== Large ribosomal subunit protein uL16 (rplP), Mycobacterium tuberculosis ==

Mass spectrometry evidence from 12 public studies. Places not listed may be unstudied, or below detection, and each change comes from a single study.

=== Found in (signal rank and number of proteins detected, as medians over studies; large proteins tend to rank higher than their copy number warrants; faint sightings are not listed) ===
• cultured cells  no. 250 of 2000 (11 studies, middle half 180 to 600)

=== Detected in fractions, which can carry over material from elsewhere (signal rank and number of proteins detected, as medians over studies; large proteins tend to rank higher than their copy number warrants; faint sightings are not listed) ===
• cultured cells, inner membrane domain  no. 58 of 570 (1 study)

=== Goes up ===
• corramycin (0.125x MIC, 5 d) vs DMSO — Mycobacterium tuberculosis H37Ra cells grown in 7H9 medium with OADC — 1.5-fold (n=4)
• streptomycin and telaprevir vs streptomycin alone — culture supernatant of Mycobacterium tuberculosis — 4.4-fold (n=3)

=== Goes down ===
• acid stress pH 4.5 vs pH 6.5 — cell lysate of Mycobacterium tuberculosis clinical isolate S169 cultures — 1.8-fold (n=3)